Rattus norvegicus Eln – Elastin [Q99372]

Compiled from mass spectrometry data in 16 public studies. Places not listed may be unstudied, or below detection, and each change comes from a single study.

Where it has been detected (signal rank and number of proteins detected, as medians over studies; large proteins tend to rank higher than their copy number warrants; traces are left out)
  submandibular gland [no. 580 of 4700 (1 study)]
  lung [no. 850 of 5100 (3 studies, 450 to 6400)]
  spleen [no. 1300 of 2600 (1 study)]
  testis [no. 1500 of 3000 (4 studies, 930 to 2300)]
  skeletal muscle [no. 1800 of 3400 (1 study)]
  Sertoli cells [no. 2200 of 4400 (1 study)]
  heart left ventricle [no. 2100 of 3900 (1 study)]
  heart [no. 2500 of 5500 (4 studies, 1200 to 3500)]
  astrocytes [no. 2200 of 3700 (1 study)]
  glomerulus [no. 3500 of 6200 (1 study)]
  bone marrow mesenchymal stromal cells [no. 4300 of 7300 (1 study)]

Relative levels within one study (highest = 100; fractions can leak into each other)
  lung 100, testis 42, heart 22, spleen 17, down to liver 3
  lung 100, skeletal muscle 33, testis 28, kidney 8

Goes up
  hearts of young Sprague-Dawley rats, males and females pooled | doxorubicin vs saline | 2.4x (n=6)

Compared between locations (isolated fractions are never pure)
  decellularized extracellular matrix from adult Sprague-Dawley rat adrenal cortex | outer fraction vs inner fraction | 15x higher (n=6)
  Rattus norvegicus | kidney vs lung | 20x lower (n=8, technical repeats)
  Rattus norvegicus | lung vs kidney | 9.9x higher (n=4)
  Rattus norvegicus | skeletal muscle vs heart | 3.1x lower (n=8, technical repeats)
  Rattus norvegicus | leg muscle vs kidney | 3.7x higher (n=4)
  Rattus norvegicus | testis vs liver, both fresh frozen | quantified only in testis frozen (n=4)
  Rattus norvegicus | testis vs kidney | 3x higher (n=4)